**Rpe Ribulose-phosphate 3-epimerase, Mus musculus**

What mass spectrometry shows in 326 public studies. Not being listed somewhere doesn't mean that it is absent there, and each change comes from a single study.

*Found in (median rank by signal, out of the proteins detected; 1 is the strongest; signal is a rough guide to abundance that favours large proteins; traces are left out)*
intestinal crypts	rank 470 of 4100 (1 study)
Hoxb8-derived neutrophils	rank 540 of 3900 (1 study)
1-cell embryo	rank 410 of 2000 (2 studies, 270 to 550)
2-cell embryo	rank 400 of 1800 (2 studies, 260 to 540)
adipose tissue	rank 850 of 6500 (1 study)
metaphase II oocytes	rank 430 of 1600 (1 study)
mast cells	rank 870 of 6600 (1 study)
4-cell embryo	rank 540 of 2000 (3 studies, 270 to 1700)
epididymal white adipose tissue	rank 910 of 5500 (4 studies, 220 to 2600)
morula	rank 720 of 3300 (3 studies, 290 to 1900)
8-cell embryo	rank 570 of 1900 (4 studies, 370 to 1900)
full-grown oocytes	rank 750 of 3200 (2 studies, 170 to 1300)
oocytes and preimplantation embryos	rank 680 of 2600 (1 study)
primary myoblasts	rank 1100 of 6000 (1 study)
subcutaneous white adipose tissue	rank 1100 of 6100 (3 studies, 290 to 1400)
gonadal adipose tissue	rank 1100 of 6400 (1 study)
ovary	rank 1300 of 7900 (1 study)
pancreatic cancer cells	rank 1300 of 7100 (1 study)
seminal vesicle	rank 350 of 560 (1 study)
saliva	rank 800 of 2700 (1 study)
glomerulus	rank 1400 of 7400 (2 studies, 640 to 2200)
oocytes	rank 900 of 2800 (6 studies, 490 to 2100)
intestine	rank 1500 of 7600 (3 studies, 1300 to 2300)
large intestine	rank 1500 of 7300 (1 study)
mammary tumor cells	rank 950 of 2700 (1 study)
Hoxb8 progenitor cells	rank 1300 of 4800 (1 study)
bone marrow	rank 1700 of 7600 (2 studies, 1300 to 2100)
3T3-L1 adipocytes	rank 1100 of 3000 (1 study)
pluripotent stem cells	rank 1700 of 7000 (1 study)
Hepa 1-6 cells	rank 1600 of 6100 (2 studies, 660 to 2600)
immortalized bone marrow-derived macrophages	rank 1400 of 4300 (4 studies, 800 to 4400)
Ba/F3 cells	rank 1600 of 5300 (2 studies, 600 to 2500)
gonadal white adipocytes	rank 1900 of 7600 (1 study)
gastruloids	rank 1500 of 5000 (1 study)
Hoxb8-derived macrophages	rank 1600 of 5100 (2 studies, 1400 to 1800)
aorta	rank 1600 of 4800 (1 study)
blastocyst	rank 1300 of 3100 (4 studies, 780 to 3900)
calvarial osteoblasts	rank 1600 of 4800 (1 study)
forearm bone	rank 1900 of 6400 (1 study)
femur	rank 1900 of 6200 (1 study)
germinal vesicle oocytes	rank 1500 of 3800 (2 studies, 510 to 2400)
small intestine	rank 1900 of 6000 (2 studies, 1400 to 2300)
pelvis	rank 1900 of 6100 (1 study)
MII oocytes	rank 1800 of 5200 (3 studies, 210 to 2300)
bone marrow-derived macrophages (Mus musculus with Mycobacterium avium)	rank 1100 of 2100 (1 study)
pancreas	rank 2100 of 7000 (3 studies, 1600 to 2700)
BV-2 cells	rank 2000 of 6000 (3 studies, 1600 to 3500)
visceral adipose tissue	rank 2400 of 8700 (1 study)
pericytes	rank 1900 of 5000 (1 study)
brown adipose tissue	rank 1800 of 4600 (7 studies, 800 to 2500)
Th2 cells	rank 2300 of 7200 (1 study)
AML cells	rank 2000 of 5600 (1 study)
late 2-cell embryo	rank 1900 of 5200 (2 studies, 1500 to 2400)
spleen T cells	rank 1600 of 3300 (1 study)
brain endothelial cells	rank 2000 of 5500 (3 studies, 1500 to 3000)
pancreatic islets	rank 2100 of 5900 (3 studies, 1600 to 5300)
lens fiber cells	rank 1300 of 2400 (1 study)
cortex	rank 2300 of 6700 (1 study)
subcutaneous adipose tissue	rank 2600 of 8700 (1 study)
neural stem cells	rank 2400 of 6500 (2 studies)
stomach	rank 2700 of 7700 (3 studies, 1700 to 3300)
blood progenitor cells	rank 2800 of 8300 (1 study)
hepatoma cells	rank 2800 of 8600 (1 study)
embryonic stem cells	rank 2200 of 5000 (19 studies, middle half 1500 to 2800)
rectus femoris muscle	rank 1600 of 2700 (1 study)
late 1-cell embryo	rank 2200 of 5200 (2 studies, 1600 to 2900)
colon	rank 2800 of 8200 (4 studies, 1800 to 4500)
AML12 cells	rank 2000 of 4100 (3 studies, 1500 to 4400)
IMG microglial cells	rank 2800 of 7700 (2 studies, 2100 to 3500)
hypothalamus	rank 2600 of 6800 (2 studies, 1700 to 3500)
B16 cells	rank 2400 of 5600 (1 study)
retinal progenitor cells	rank 2200 of 4700 (1 study)
microglia	rank 2600 of 6300 (5 studies, 1300 to 5000)
somites	rank 2800 of 7500 (1 study)
lung	rank 2400 of 5800 (15 studies, middle half 2100 to 3000)
synovial fluid cells	rank 1800 of 3100 (1 study)
γδT17 cells	rank 2500 of 6100 (1 study)
spleen	rank 2600 of 6600 (11 studies, middle half 2200 to 3100)
sperm	rank 1700 of 2700 (1 study)
CD4+ T cells	rank 2600 of 6100 (5 studies, 1200 to 4000)
neocortex	rank 2400 of 5100 (1 study)
sublingual gland	rank 2100 of 3900 (1 study)
bone marrow-derived dendritic cells	rank 1900 of 3200 (1 study)
thymus	rank 3000 of 7900 (2 studies, 2100 to 3900)
CD8+ T cells	rank 2700 of 6600 (9 studies, middle half 2100 to 3700)
lung neutrophils	rank 2100 of 4000 (2 studies, 2000 to 2200)
cecum	rank 2200 of 4200 (1 study)
iKras PDAC cells	rank 2400 of 5100 (1 study)
preMegE bone marrow progenitors	rank 2200 of 4200 (1 study)
submandibular gland	rank 2100 of 3900 (1 study)
retina	rank 2500 of 5300 (4 studies, 1800 to 4900)
activated B cells	rank 3000 of 7800 (2 studies, 2600 to 3400)
NIH-3T3 cells	rank 2600 of 5800 (4 studies, 1400 to 4300)
calvaria	rank 2300 of 4600 (1 study)
preCFU-E bone marrow progenitors	rank 2300 of 4400 (1 study)
prostate	rank 1900 of 3100 (2 studies, 1700 to 2100)
lung fibroblasts	rank 2900 of 7100 (1 study)
Pfa1 cells	rank 2200 of 4100 (1 study)
anterior presomitic mesoderm	rank 3000 of 7500 (1 study)
hippocampus	rank 2900 of 6700 (5 studies, 1800 to 4500)
mini-oocytes	rank 2700 of 6000 (1 study)
liver	rank 2500 of 5200 (55 studies, middle half 1700 to 3000)
peritoneal macrophages	rank 2900 of 6800 (1 study)
embryonic fibroblasts	rank 2800 of 6400 (16 studies, middle half 2200 to 3600)
peripheral nerve	rank 1900 of 2900 (1 study)
embryo	rank 2600 of 5400 (2 studies, 2400 to 2900)
pancreatic epithelial cells	rank 2600 of 5400 (1 study)
kidney	rank 2900 of 6700 (11 studies, middle half 2400 to 3800)
testis	rank 3200 of 7800 (4 studies, 2400 to 3900)
MutuDC cells	rank 2900 of 6400 (1 study)
granulosa cells	rank 2100 of 3200 (1 study)
hematopoietic progenitor cells	rank 3000 of 6600 (1 study)
right atrium	rank 2700 of 5500 (1 study)
heart	rank 2600 of 4900 (11 studies, middle half 2300 to 3000)
jejunum	rank 2700 of 5400 (3 studies, 2500 to 3800)
kidney glomerulus	rank 3500 of 8800 (1 study)
B16-F10 cells	rank 3200 of 7400 (1 study)
bone marrow pro/pre-B cells	rank 2400 of 4200 (1 study)
bone marrow-derived macrophages	rank 3000 of 6100 (7 studies, 990 to 3700)
RAW264.7 cells	rank 2800 of 5300 (3 studies, 1800 to 3400)
embryo head	rank 3300 of 7400 (1 study)
left ventricle	rank 2700 of 4900 (2 studies)
bEnd.3 cells	rank 2800 of 5300 (2 studies, 2500 to 3100)
posterior presomitic mesoderm	rank 3400 of 7400 (1 study)
muscle	rank 2300 of 3500 (1 study)
sciatic nerve	rank 2900 of 5500 (4 studies, 2000 to 4600)
skeletal muscle	rank 2900 of 5600 (4 studies, 2000 to 3500)
T cells	rank 3300 of 6800 (2 studies, 3100 to 3400)
cerebellum	rank 3200 of 6600 (3 studies, 1300 to 4200)
olfactory bulb	rank 2900 of 5200 (2 studies, 1800 to 3900)
soleus muscle	rank 2800 of 4700 (2 studies, 2300 to 3300)
blood basophils	rank 2500 of 3700 (1 study)
BMA3.1A7 cells	rank 3100 of 5500 (1 study)
right ventricle	rank 3000 of 5000 (2 studies, 2900 to 3100)
spinal cord macrophages	rank 3900 of 8400 (1 study)
C2C12 cells	rank 3300 of 6100 (2 studies, 2300 to 4400)
corpus callosum	rank 2900 of 4500 (1 study)
muscle stem cells	rank 3600 of 6900 (1 study)
spermatocytes	rank 3600 of 7000 (1 study)
embryonic cerebral cortex	rank 3400 of 6200 (2 studies, 2000 to 4800)
skin fibroblasts	rank 3200 of 5400 (1 study)
neural retina	rank 3500 of 6200 (2 studies, 3400 to 3500)
alveolar macrophages	rank 2800 of 4000 (1 study)
bone marrow neutrophils	rank 2800 of 4000 (3 studies, 1900 to 2800)
brain	rank 3700 of 7100 (8 studies, middle half 2400 to 4600)
LM3 cells	rank 3400 of 5800 (1 study)
preosteoclasts	rank 3300 of 5600 (1 study)
left atrium	rank 3300 of 5500 (1 study)
marginal zone B cells	rank 3100 of 4900 (1 study)
splenic marginal zone B cells	rank 3200 of 4900 (1 study)
round spermatids	rank 3800 of 7000 (1 study)
lymph node T cells	rank 3800 of 7000 (1 study)
LLC cells	rank 3400 of 5500 (1 study)
fibroblasts	rank 3700 of 6400 (2 studies, 3000 to 4400)
dorsal root ganglion	rank 4300 of 8800 (2 studies, 3900 to 4800)
intestinal epithelial cells	rank 4000 of 7300 (1 study)
nucleus accumbens	rank 3500 of 5400 (1 study)
glomeruli	rank 4800 of 9700 (1 study)
astrocytes	rank 4000 of 6800 (2 studies, 3700 to 4300)
head	rank 3700 of 5800 (1 study)
striatum	rank 3600 of 5500 (2 studies, 2900 to 4400)
cytotoxic T cells	rank 4000 of 6800 (3 studies, 2800 to 4700)
prefrontal cortex	rank 3500 of 5100 (1 study)
thalamus	rank 4700 of 8800 (1 study)
liver sinusoidal endothelial cells	rank 4100 of 6500 (1 study)
colon epithelial cells	rank 4500 of 7300 (2 studies, 4400 to 4600)
small cell lung cancer cells	rank 4000 of 5700 (1 study)
cortical astrocytes	rank 4300 of 6500 (1 study)
cerebral cortex	rank 4700 of 7700 (2 studies, 4100 to 5200)
diaphragm	rank 4200 of 6100 (1 study)
cardiac outflow tract	rank 4300 of 6200 (1 study)
B cells	rank 4500 of 6800 (2 studies, 4100 to 4900)
N9 microglia	rank 4400 of 6300 (1 study)
forebrain	rank 5000 of 7600 (1 study)
MIN6 cells	rank 5400 of 8300 (1 study)

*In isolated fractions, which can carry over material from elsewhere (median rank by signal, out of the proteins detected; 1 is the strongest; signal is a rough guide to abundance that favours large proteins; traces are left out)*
bone marrow, cytoplasm	rank 1100 of 8000 (1 study)
gonadal white adipocytes, culture medium	rank 1100 of 6900 (1 study)
lung, nuclear extract	rank 1200 of 7400 (1 study)
hepatic stellate cells, cytosol	rank 840 of 3100 (1 study)
kidney, nuclear extract	rank 1600 of 7200 (1 study)
liver, nuclear extract	rank 1700 of 6500 (1 study)

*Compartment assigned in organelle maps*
cytosol	E14TG2a cells

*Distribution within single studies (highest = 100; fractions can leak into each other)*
late 1-cell embryo 100, late 2-cell embryo 100, MII oocytes 77, morula 77, down to blastocyst 24
BV-2 cells 100, microglia 14, cultured microglia 2
liver 100, kidney 69, brain 41
subcutaneous white adipose tissue 100, gonadal adipose tissue 95, large intestine 62, lung 54, down to liver 17
sciatic nerve 100, dorsal spinal cord 56, dorsal root ganglion 45
fractions of neural stem cells: cytosol 100, whole 49, nucleus 6

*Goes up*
trametinib plus nintedanib (3 days) vs untreated — secreted proteins in concentrated culture supernatant of mouse 9091 pancreatic cancer cells — 1.9x (n=3)
TLR9 ligand added vs none, in Rock1 knockout B cells stimulated with anti-IgM and anti-CD40 — splenic CD23+ B cells from mice, purified and stimulated in vitro — 1.3x (n=4)
Lsd1 knockout vs wild type — mouse CCE embryonic stem cells — 1.3x (n=4)
day 4 neutrophils vs day 0 progenitors, control cells — neutrophils differentiated from mouse Hoxb8 cells for 4 days vs mouse Hoxb8 cell-derived progenitors, before differentiation — 3.4x (n=3)
high-fat diet-induced obesity vs chow-fed control — inguinal white adipose tissue of adult male C57BL/6J mice — 2.1x (n=5)
unilateral ureteral obstruction vs sham operation — kidney of adult mice — 1.8x (n=5)
Neisseria OMVs (50 µg/mL, 24 h) vs PBS — mouse macrophages in culture — 2.4x (n=3)
IgE and IL-4 vs untreated — cultured primary mouse mast cells — 1.7x (n=4)
IL-4 and IL-33 vs untreated — cultured primary mouse mast cells — 2x (n=4)
IgE, IL-4 and IL-33 vs untreated — cultured primary mouse mast cells — 1.8x (n=4)
postnatal day 5 vs day 2 — oocytes isolated from mouse ovaries — 1.8x (n=6)
zygotene vs leptotene spermatocytes — sorted male germ cells from mouse testis — 1.5x (n=3)

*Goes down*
LPS and IL-4 (24 h) vs naive — CD19+ B cells sorted from lymph nodes of adult C57BL/6 mice — 3.6x (n=3)
blastocyst vs full-grown oocyte — blastocysts from C57BL/6J female x PWK/PhJ male mice, cultured in vitro from 8-cell embryos vs full-grown oocytes of C57BL/6J female mice — 5.9x (n=2)
wild-type C. rodentium-attached cells (6 dpi) vs uninfected — EpCAM+ colonic epithelial cells sorted from distal colon of C57BL/6 mice — 1.7x (n=3)
CRM12 C. rodentium-attached cells (6 dpi) vs uninfected — EpCAM+ colonic epithelial cells sorted from distal colon of C57BL/6 mice — 1.7x (n=3)
48 h of epiblast-like cell induction vs untreated — mouse embryonic stem cells (E14TG2a) differentiated towards epiblast-like cells — 1.6x (n=4)
wild-type LSD1 rescue vs Lsd1 knockout — mouse CCE embryonic stem cells — 1.3x (n=4)
48 h vs 0 h — mouse embryonic stem cell-derived gastruloids — 1.6x (n=3)
72 h vs 0 h — mouse embryonic stem cell-derived gastruloids — 1.6x (n=3)
96 h vs 0 h — mouse embryonic stem cell-derived gastruloids — 1.5x (n=3)
120 h vs 0 h — mouse embryonic stem cell-derived gastruloids — 1.5x (n=3)
32 °C vs 37 °C, both in 350 mOsm/l medium — quiescent primary lung fibroblasts from mice, grown to confluence in culture — 1.4x (n=2)
4F mini-oocytes (day 21) vs in vivo fully grown oocytes — oocyte-like cells (mini-oocytes) induced in culture from mouse embryonic stem cells vs fully grown oocytes collected from ovaries of mice — 3.1x (n=3)
8F mini-oocytes (day 21) vs in vivo fully grown oocytes — oocyte-like cells (mini-oocytes) induced in culture from mouse embryonic stem cells vs fully grown oocytes collected from ovaries of mice — 6.1x (n=3)
valinomycin vs vehicle — mouse NIH-3T3 fibroblasts — quantified only in DMSO control (n=3)
24 h 2D culture of primary hepatocytes vs whole liver — primary hepatocytes isolated from liver of adult male C57BL/6NTac mice and 2D-cultured vs liver of adult male C57BL/6NTac mice — 4x (n=8)
high-fat diet in low responders vs control diet — subcutaneous white adipose tissue of adult male C57BL/6 mice — 1.9x (n=5)

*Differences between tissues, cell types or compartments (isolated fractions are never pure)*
kidney vs brain — Mus musculus — 1.6x higher (n=2)
kidney vs liver, ZT7 — Mus musculus nuclear extract — 1.5x higher (n=3)
left atrium vs left ventricle — heart tissue of mice — 1.5x lower (n=3)
liver vs brain — Mus musculus — 2.4x higher (n=2)
lung vs liver, ZT7 — Mus musculus nuclear extract — 3.7x higher (n=3)
nucleus vs whole cell input — mouse neural stem cells — 8.7x lower (n=4)
nucleus vs cytosol — mouse neural stem cells — 18x lower (n=4)
right atrium vs right ventricle — heart tissue of mice — 1.7x higher (n=3)